**Myriocin and liver sphingolipids in Ldlr-/- mice on a cis-unsaturated high-fat diet**

Male and female LDL receptor-deficient mice ate a 60% fat diet of lard and olive oil for 16 weeks. Some of the mice received the same diet with 2.2 mg/kg myriocin added. Myriocin inhibits serine palmitoyltransferase, which starts sphingolipid synthesis and also forms 1-deoxysphingolipids, so it is generally expected to lower sphingolipids. Liver sphingolipids were measured by targeted LC-MS/MS.

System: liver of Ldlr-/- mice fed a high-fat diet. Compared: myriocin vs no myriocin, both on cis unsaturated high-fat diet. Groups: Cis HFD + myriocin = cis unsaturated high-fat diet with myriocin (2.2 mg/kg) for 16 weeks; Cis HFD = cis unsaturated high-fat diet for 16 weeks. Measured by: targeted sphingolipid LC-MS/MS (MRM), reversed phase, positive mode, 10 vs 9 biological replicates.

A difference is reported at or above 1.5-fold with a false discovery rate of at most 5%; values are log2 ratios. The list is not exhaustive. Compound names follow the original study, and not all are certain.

Of 56 compounds tested, 5 were higher and 9 lower in “Cis HFD + myriocin” than in “Cis HFD”.

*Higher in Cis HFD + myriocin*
metabolite,log2_ratio
SM 36:1;O2,+1.0
SM 42:3;O2,+1.0
SM 36:2;O2,+0.9
SM 32:1;O2,+0.9
SM 34:2;O2,+0.7

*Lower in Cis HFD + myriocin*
metabolite,log2_ratio
Cer 18:0;O2/23:0,-1.6
Cer 18:0;O/23:0,-1.5
Cer 18:0;O/22:1,-1.5
Cer 18:0;O/22:0,-1.4
Cer 18:0;O/24:1,-1.3
Cer 18:0;O2/24:0,-1.0
Cer 18:0;O/20:0,-0.9
Cer 18:0;O/24:0,-0.9
Cer 18:1;O2/22:1,-0.7

Myriocin lowered the 1-deoxydihydroceramides (Cer 18:0;O) and dihydroceramides (Cer 18:0;O2) about two- to three-fold, as expected from blocking the first step of the pathway. Several sphingomyelins were instead about twice as high, the opposite of the fall usually expected.